SNX3 (Sorting nexin-3) in Bos taurus

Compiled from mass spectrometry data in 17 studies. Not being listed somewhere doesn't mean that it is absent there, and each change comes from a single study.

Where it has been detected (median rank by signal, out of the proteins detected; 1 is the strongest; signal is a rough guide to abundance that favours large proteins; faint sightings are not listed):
- soft palate epithelial cells (Bos taurus with Foot-and-mouth disease virus)	rank 180 of 2400 (1 study)
- submandibular gland	rank 590 of 3100 (1 study)
- kidney	rank 770 of 5200 (1 study)
- blastocyst	rank 520 of 2300 (1 study)
- myoblasts	rank 770 of 4800 (1 study)
- arcuate nucleus	rank 950 of 4300 (1 study)
- milk somatic cells	rank 600 of 1500 (1 study)
- testis	rank 1000 of 4400 (1 study)
- granulosa cells	rank 1100 of 4100 (1 study)
- endometrial epithelial cells	rank 760 of 1700 (1 study)
- rumen epithelium	rank 1100 of 3000 (1 study)
- corpus luteum	rank 900 of 1700 (1 study)
- MDBK cells	rank 1500 of 3100 (1 study)
- MDBK cells (Bos taurus with Caprine alphaherpesvirus 1)	rank 1500 of 3100 (1 study)
- anterior pituitary	rank 2000 of 3800 (1 study)

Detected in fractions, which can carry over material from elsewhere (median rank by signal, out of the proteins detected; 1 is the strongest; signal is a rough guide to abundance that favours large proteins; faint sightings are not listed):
- vitreous humor, extracellular vesicles	rank 230 of 970 (1 study)
- heart, mitochondria	rank 970 of 3500 (1 study)

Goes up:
- conventional differentiation medium vs undifferentiated myoblasts in myoblast medium, in primary bovine myoblast lines derived from skeletal muscle and expanded in culture: 1.4× (n=2)

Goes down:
- pregnancy month >7 vs month 1-2, in corpus luteum of German Fleckvieh dairy cows: 1.5× (n=8)

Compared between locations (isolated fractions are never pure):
- outer cortex region 1 vs outer cortex region 2, in insoluble fraction of lens cortex fiber cells from bovine lenses: 2.7× higher (n=4)